Foxn1 overexpression versus GFP control in mouse keratinocytes co-cultured with dermal fibroblasts under hypoxia (rows 1–225 of 450)

Foxn1 is a forkhead transcription factor that guides keratinocyte differentiation and has been linked to skin wound repair. Mouse keratinocytes transduced with a Foxn1 or a GFP control adenovirus were co-cultured with dermal fibroblasts for 24 hours under low oxygen, which mimics the environment of a wound, and their lysates were compared.

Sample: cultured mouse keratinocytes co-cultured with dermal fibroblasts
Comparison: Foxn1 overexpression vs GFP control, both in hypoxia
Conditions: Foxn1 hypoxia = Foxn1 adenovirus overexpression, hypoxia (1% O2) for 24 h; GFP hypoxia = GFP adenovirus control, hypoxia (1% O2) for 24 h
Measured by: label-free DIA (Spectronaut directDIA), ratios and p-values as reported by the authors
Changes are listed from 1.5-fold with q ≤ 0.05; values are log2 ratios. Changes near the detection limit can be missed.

Of 4379 proteins tested, 327 were higher and 123 lower in “Foxn1 hypoxia” than in “GFP hypoxia”.

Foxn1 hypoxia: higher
NTPase KAP family P-loop domain-containing protein 1 (Nkpd1): +4.4, q=0.0001; Phospholipase A and acyltransferase 3 (Plaat3): +4.2, q=0.003; Transcription factor Sp7 (Sp7): +4.0, q=0.002; WAS/WASL-interacting protein family member 3 (Wipf3): +3.9, q=0.02; Adenylosuccinate synthetase isozyme 1 (Adss1): +3.8, q=0.0009; Calcium/calmodulin-dependent protein kinase kinase 2 (Camkk2): +3.6, q=9e-05; PALM2-AKAP2 fusion protein (Pakap): +3.6, q=0.0001; Forkhead box protein N1 (Foxn1): +3.5, q=0.01; 4-aminobutyrate aminotransferase, mitochondrial (Abat): +3.4, q=4e-06; Sulfiredoxin-1 (Srxn1): +3.4, q=0.0004; Netrin-1 (Ntn1): +3.3, q=0.0005; Presequence protease, mitochondrial (Pitrm1): +3.2, q=0.001; Nephronectin (Npnt): +3.0, q=0.006; Epithelial sodium channel subunit alpha (Scnn1a): +2.9, q=0.001; Steroid hormone receptor ERR1 (Esrra): +2.9, q=0.0009; Junction-mediating and -regulatory protein (Jmy): +2.9, q=0.0005; Slit homolog 2 protein (Slit2): +2.8, q=0.004; Regulator of G-protein signaling 10 (Rgs10): +2.8, q=0.003; Protein Wnt-4 (Wnt4): +2.8, q=0.002; Homeobox protein Hox-A5 (Hoxa5): +2.8, q=7e-05; Ubiquitin thioesterase OTUB2 (Otub2): +2.7, q=0.002; ATP-binding cassette sub-family B member 6 (Abcb6): +2.6, q=0.003.
Bcl2-associated agonist of cell death (Bad): +2.5, q=0.001; tRNA (uracil-5-)-methyltransferase homolog A (Trmt2a): +2.5, q=0.002; N-lysine methyltransferase KMT5A (Kmt5a): +2.4, q=0.002; Transcription initiation factor TFIID subunit 9 (Taf9): +2.4, q=0.004; Hepatoma-derived growth factor-related protein 3 (Hdgfl3): +2.4, q=0.001; Follistatin-related protein 3 (Fstl3): +2.4, q=0.01; Phospholipid phosphatase 3 (Plpp3): +2.4, q=0.0009; Tumor protein p53-inducible nuclear protein 2 (Tp53inp2): +2.3, q=0.02; RNA demethylase ALKBH5 (Alkbh5): +2.3, q=0.02; G-rich sequence factor 1 (Grsf1): +2.3, q=0.001; Protein amnionless (Amn): +2.2, q=0.0007; Patatin-like phospholipase domain-containing protein 2 (Pnpla2): +2.2, q=0.002; BCL-6 corepressor (Bcor): +2.2, q=0.006; 1-phosphatidylinositol 4,5-bisphosphate phosphodiesterase delta-1 (Plcd1): +2.2, q=0.0002; N-acetyltransferase ESCO1 (Esco1): +2.2, q=3e-05; Protein phosphatase inhibitor 2 (Ppp1r2): +2.2, q=0.001; Biotinidase (Btd): +2.2, q=0.01; Protein CREG1 (Creg1): +2.1, q=0.004; 1-acyl-sn-glycerol-3-phosphate acyltransferase gamma (Agpat3): +2.1, q=0.0008; Leucine-rich repeat-containing protein 15 (Lrrc15): +2.1, q=0.007; Sortilin (Sort1): +2.1, q=7e-05; Macoilin (Maco1): +2.1, q=0.008.
Protein FAN (Nsmaf): +2.0, q=0.005; Choline kinase alpha (Chka): +2.0, q=0.004; NADP-dependent malic enzyme (Me1): +2.0, q=0.0009; Spermatogenesis-associated serine-rich protein 2 (Spats2): +2.0, q=0.01; Inositol polyphosphate 1-phosphatase (Inpp1): +1.9, q=0.006; Adiponectin receptor protein 1 (Adipor1): +1.9, q=0.04; Gamma-taxilin (Txlng): +1.9, q=4e-06; E3 ubiquitin-protein ligase RNF149 (Rnf149): +1.9, q=0.004; Tumor necrosis factor alpha-induced protein 2 (Tnfaip2): +1.8, q=0.02; Calcium-binding and coiled-coil domain-containing protein 1 (Calcoco1): +1.8, q=0.005; Monoacylglycerol lipase ABHD6 (Abhd6): +1.8, q=0.002; TLC domain-containing protein 2 (Tlcd2): +1.7, q=0.007; WD and tetratricopeptide repeats protein 1 (Wdtc1): +1.7, q=0.0005; DNA-directed RNA polymerase III subunit RPC8 (Polr3h): +1.6, q=0.02; Zinc finger protein 750 (Znf750): +1.6, q=0.001; Phosphatidate cytidylyltransferase 1 (Cds1): +1.6, q=0.03; Cyclin-dependent kinase inhibitor 1B (Cdkn1b): +1.6, q=0.006; Dual specificity protein kinase CLK3 (Clk3): +1.6, q=0.02; Thioredoxin reductase 3 (Txnrd3): +1.6, q=0.01; Secernin-2 (Scrn2): +1.6, q=0.002; Ras-related protein Rab-8B (Rab8b): +1.6, q=0.003; RNA polymerase II elongation factor ELL (Ell): +1.5, q=0.001.
Neuronal cell adhesion molecule (Nrcam): +1.5, q=0.007; MARVEL domain-containing protein 2 (Marveld2): +1.5, q=0.03; Protein FAM110A (Fam110a): +1.5, q=0.01; E3 ubiquitin-protein ligase RNF25 (Rnf25): +1.5, q=0.007; Retinoic acid receptor RXR-alpha (Rxra): +1.5, q=0.003; Sodium bicarbonate cotransporter 3 (Slc4a7): +1.5, q=0.003; YY1-associated factor 2 (Yaf2): +1.5, q=0.002; F-box only protein 38 (Fbxo38): +1.5, q=0.01; Microtubule-associated protein 1 light chain 3 beta (Map1lc3b): +1.5, q=0.004; cAMP-dependent protein kinase type II-alpha regulatory subunit (Prkar2a): +1.5, q=0.001; (E3-independent) E2 ubiquitin-conjugating enzyme UBE2O (Ube2o): +1.5, q=0.006; Motile sperm domain-containing protein 1 (Mospd1): +1.5, q=0.003; Carboxypeptidase M (Cpm): +1.5, q=0.007; Microtubule-associated protein 1 light chain 3 alpha (Map1lc3a): +1.5, q=0.002; Inositol-tetrakisphosphate 1-kinase (Itpk1): +1.5, q=3e-05; TLC domain-containing protein 1 (Tlcd1): +1.5, q=0.006; Profilin-2 (Pfn2): +1.5, q=0.002; Aldehyde dehydrogenase family 3 member B2 (Aldh3b2): +1.4, q=0.0006; Proto-oncogene Wnt-3 (Wnt3): +1.4, q=0.01; CDKN2A-interacting protein (Cdkn2aip): +1.4, q=0.0003; Protein RUFY3 (Rufy3): +1.4, q=9e-05; [Pyruvate dehydrogenase (acetyl-transferring)] kinase isozyme 3, mitochondrial (Pdk3): +1.4, q=0.05.
PX domain-containing protein kinase-like protein (Pxk): +1.4, q=0.003; Eukaryotic translation initiation factor 5B (Eif5b): +1.3, q=0.0006; CDGSH iron-sulfur domain-containing protein 3, mitochondrial (Cisd3): +1.3, q=0.004; Cytosolic acyl coenzyme A thioester hydrolase (Acot7): +1.3, q=0.002; Deoxyribonuclease-2-alpha (Dnase2): +1.3, q=0.01; Forkhead box protein O3 (Foxo3): +1.3, q=0.0009; Saccharopine dehydrogenase-like oxidoreductase (Sccpdh): +1.3, q=0.005; Hydroxyacylglutathione hydrolase, mitochondrial (Hagh): +1.3, q=0.0004; Carnitine O-palmitoyltransferase 1, liver isoform (Cpt1a): +1.3, q=0.002; DCC-interacting protein 13-beta (Appl2): +1.3, q=0.004; Tumor necrosis factor alpha-induced protein 8 (Tnfaip8): +1.3, q=0.0004; DEP domain-containing mTOR-interacting protein (Deptor): +1.3, q=0.01; Prostamide/prostaglandin F synthase (Prxl2b): +1.3, q=0.002; Nuclear factor of activated T-cells, cytoplasmic 1 (Nfatc1): +1.2, q=0.0005; E3 ubiquitin-protein ligase RING1 (Ring1): +1.2, q=0.03; Protein IMPACT (Impact): +1.2, q=0.001; Multiple inositol polyphosphate phosphatase 1 (Minpp1): +1.2, q=0.001; Protein mono-ADP-ribosyltransferase PARP12 (Parp12): +1.2, q=0.002; Transmembrane protein 50B (Tmem50b): +1.2, q=0.02; Protein FAM210B, mitochondrial (Fam210b): +1.2, q=0.001; Chromobox protein homolog 2 (Cbx2): +1.2, q=0.002; RAC-alpha serine/threonine-protein kinase (Akt1): +1.2, q=0.004.
Lysophospholipase D GDPD1 (Gdpd1): +1.2, q=0.01; Brefeldin A-inhibited guanine nucleotide-exchange protein 2 (Arfgef2): +1.2, q=0.05; Autophagy-related protein 2 homolog B (Atg2b): +1.2, q=0.01.

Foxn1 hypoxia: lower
Protein mab-21-like 4 (Mab21l4): -5.9, q=0.0005; Protein phosphatase 1 regulatory subunit 21 (Ppp1r21): -5.4, q=0.0006; Wee1-like protein kinase (Wee1): -3.9, q=0.01; GMP reductase 2 (Gmpr2): -3.4, q=0.02; Interleukin-1 alpha (Il1a): -2.5, q=0.008; Mid1-interacting protein 1 (Mid1ip1): -2.1, q=0.0005; Perilipin-2 (Plin2): -1.9, q=0.0004; Ribonucleoside-diphosphate reductase subunit M2 (Rrm2): -1.8, q=0.02; Transmembrane protease serine 11B-like protein (Tmprss11b): -1.7, q=0.02; Inhibin beta A chain (Inhba): -1.6, q=0.002; CCN family member 2 (Ccn2): -1.6, q=0.0005; Coiled-coil domain-containing protein 97 (Ccdc97): -1.5, q=0.02; Protein Shroom4 (Shroom4): -1.5, q=0.004; Bifunctional UDP-N-acetylglucosamine 2-epimerase/N-acetylmannosamine kinase (Gne): -1.5, q=0.02; Protein jagged-1 (Jag1): -1.4, q=0.0005.
Replication factor C subunit 3 (Rfc3): -1.4, q=0.006; Semaphorin-7A (Sema7a): -1.3, q=0.0004; Uncharacterized protein C11orf52 homolog (Q9D8L0): -1.3, q=0.007; Homocysteine-responsive endoplasmic reticulum-resident ubiquitin-like domain member 1 protein (Herpud1): -1.3, q=3e-05; Cytoplasmic polyadenylation element-binding protein 4 (Cpeb4): -1.3, q=0.01; Paternally-expressed gene 3 protein (Peg3): -1.3, q=0.05; Diacylglycerol kinase alpha (Dgka): -1.3, q=0.001; Fibronectin (Fn1): -1.2, q=0.005; Ubiquitin-like protein 3 (Ubl3): -1.2, q=0.05; Tensin-4 (Tns4): -1.2, q=0.001; Tyrosine-protein kinase FRK (Frk): -1.1, q=0.04; Small proline-rich protein 2D (Sprr2d): -1.1, q=0.05; Involucrin (Ivl): -1.1, q=0.005; Claudin-3 (Cldn3): -1.1, q=0.002; Angiomotin-like protein 2 (Amotl2): -1.1, q=0.004.
Battenin (Cln3): -1.1, q=0.03; Phosphoglucomutase-like protein 5 (Pgm5): -1.1, q=0.02; NHS-like protein 1 (Nhsl1): -1.1, q=0.02; Tubulin alpha-8 chain (Tuba8): -1.1, q=0.008; Cadherin-3 (Cdh3): -1.1, q=0.005; Palmdelphin (Palmd): -1.1, q=0.04; Coatomer subunit beta (Copb1): -1.1, q=0.004; DENN domain-containing protein 2C (Dennd2c): -1.1, q=0.0006; MAP7 domain-containing protein 1 (Map7d1): -1.0, q=0.02; Fibronectin type III domain-containing protein 3B (Fndc3b): -1.0, q=0.005; Alpha-crystallin B chain (Cryab): -1.0, q=0.001; Tissue factor (F3): -1.0, q=0.002; Tumor necrosis factor receptor superfamily member 11B (Tnfrsf11b): -1.0, q=0.03; Leucine-rich repeat transmembrane protein FLRT3 (Flrt3): -1.0, q=0.04; Cornifin-A (Sprr1a): -1.0, q=0.03.
Heme oxygenase 1 (Hmox1): -1.0, q=0.04; Small proline-rich protein 2H (Sprr2h): -1.0, q=0.04; Epsin-3 (Epn3): -1.0, q=0.005; WD repeat and HMG-box DNA-binding protein 1 (Wdhd1): -1.0, q=0.003; SH3 domain-containing protein 19 (Sh3d19): -1.0, q=0.04; Phosphatase and actin regulator 4 (Phactr4): -1.0, q=0.007; Muskelin (Mkln1): -1.0, q=0.02; Lipopolysaccharide-induced tumor necrosis factor-alpha factor homolog (Litaf): -0.9, q=0.002; Dedicator of cytokinesis protein 11 (Dock11): -0.9, q=0.006; Tumor necrosis factor alpha-induced protein 3 (Tnfaip3): -0.9, q=0.005; Something about silencing protein 10 (Utp3): -0.9, q=0.004; LRRN4 C-terminal-like protein (Lrrn4cl): -0.9, q=0.004; Prostaglandin G/H synthase 2 (Ptgs2): -0.9, q=0.002; Transketolase-like protein 2 (Tktl2): -0.9, q=0.02; E3 ubiquitin-protein ligase RLIM (Rlim): -0.9, q=0.03.
Matrix metalloproteinase-9 (Mmp9): -0.9, q=0.04; Armadillo repeat-containing X-linked protein 3 (Armcx3): -0.9, q=0.001; Epithelial cell adhesion molecule (Epcam): -0.9, q=0.03; Swi5-dependent recombination DNA repair protein 1 homolog (Sfr1): -0.9, q=0.003; Gigaxonin (Gan): -0.9, q=0.02; Phospholipid-transporting ATPase IH (Atp11a): -0.9, q=0.03; E3 ubiquitin-protein ligase CBL-B (Cblb): -0.8, q=0.005; Solute carrier organic anion transporter family member 2A1 (Slco2a1): -0.8, q=0.03; DNA ligase 1 (Lig1): -0.8, q=0.05; Genetic suppressor element 1 (Gse1): -0.8, q=0.02; Cyclin-dependent kinase 4 (Cdk4): -0.8, q=0.03; Sphingosine-1-phosphate transporter SPNS2 (Spns2): -0.8, q=0.01; Acyl-coenzyme A thioesterase 1 (Acot1): -0.8, q=0.02; Adhesion G protein-coupled receptor L2 (Adgrl2): -0.8, q=0.005; Interferon regulatory factor 6 (Irf6): -0.8, q=0.007.
Hormone-sensitive lipase (Lipe): -0.8, q=0.007; Protein FAM177A1 (Fam177a1): -0.8, q=0.04; Claudin-4 (Cldn4): -0.8, q=0.001; Pleckstrin homology domain-containing family F member 1 (Plekhf1): -0.8, q=0.03; Rho guanine nucleotide exchange factor 18 (Arhgef18): -0.8, q=0.003; Tubulointerstitial nephritis antigen-like (Tinagl1): -0.8, q=0.005; Disheveled-associated activator of morphogenesis 1 (Daam1): -0.8, q=0.01; Retinaldehyde dehydrogenase 3 (Aldh1a3): -0.8, q=0.01; Fatty acid desaturase 3 (Fads3): -0.7, q=0.009; Peptidoglycan recognition protein 3 (Pglyrp3): -0.7, q=0.04; Protein NDRG2 (Ndrg2): -0.7, q=0.005; TBC1 domain family member 9B (Tbc1d9b): -0.7, q=0.04; Proline and serine-rich protein 2 (Proser2): -0.7, q=0.0005; Cap-specific mRNA (nucleoside-2'-O-)-methyltransferase 1 (Cmtr1): -0.7, q=0.04; Pleckstrin homology domain-containing family A member 6 (Plekha6): -0.7, q=0.0008.
Protein Niban 2 (Niban2): -0.7, q=0.0004; Bcl-2-like protein 1 (Bcl2l1): -0.7, q=0.02; CUB domain-containing protein 1 (Cdcp1): -0.7, q=0.0008; Desmoglein-3 (Dsg3): -0.7, q=0.006; Tumor necrosis factor receptor superfamily member 23 (Tnfrsf23): -0.7, q=0.004; Sodium- and chloride-dependent neutral and basic amino acid transporter B(0+) (Slc6a14): -0.7, q=0.05; Solute carrier family 25 member 48 (Slc25a48): -0.7, q=0.03; Hyccin (Hycc1): -0.7, q=0.02; Myelin protein zero-like protein 3 (Mpzl3): -0.7, q=0.006; Kinesin-like protein KIF14 (Kif14): -0.7, q=0.003; RNA-binding protein 47 (Rbm47): -0.7, q=0.009; Spartin (Spart): -0.7, q=0.0002; Intersectin-2 (Itsn2): -0.7, q=0.01; SH3 and PX domain-containing protein 2A (Sh3pxd2a): -0.7, q=0.003; Syntenin-1 (Sdcbp): -0.6, q=0.03.
Ephrin type-B receptor 3 (Ephb3): -0.6, q=0.0004; Myotubularin-related protein 9 (Mtmr9): -0.6, q=0.02; Insulin-like growth factor-binding protein 7 (Igfbp7): -0.6, q=0.02; MARCKS-related protein (Marcksl1): -0.6, q=0.003; RNA-binding protein Musashi homolog 2 (Msi2): -0.6, q=0.02; 1,4-alpha-glucan-branching enzyme (Gbe1): -0.6, q=0.004; Pleckstrin homology-like domain family B member 2 (Phldb2): -0.6, q=0.04.

Foxn1 rises about elevenfold and sulfiredoxin-1 about tenfold, pointing to a stronger peroxiredoxin-regenerating antioxidant capacity. Involucrin and small proline-rich protein 2D, both components of the cornified envelope, are lower, as are CCN2, interleukin-1 alpha and fibronectin.